# rimP (Ribosome maturation factor RimP) in Helicobacter pylori

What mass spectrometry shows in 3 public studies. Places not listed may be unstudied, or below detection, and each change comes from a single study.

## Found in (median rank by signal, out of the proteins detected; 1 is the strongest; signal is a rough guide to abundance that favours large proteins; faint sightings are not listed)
cultured cells  no. 560 of 1100 (3 studies, 500 to 1000)

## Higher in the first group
trypsin shaving vs no trypsin, 10 min, unfixed cells, in shaving supernatant of live Helicobacter pylori strain J99 cells: 2.4× (n=4)
trypsin shaving vs no trypsin, 30 min, PFA-fixed cells, in shaving supernatant of live Helicobacter pylori strain J99 cells: 1.7× (n=4)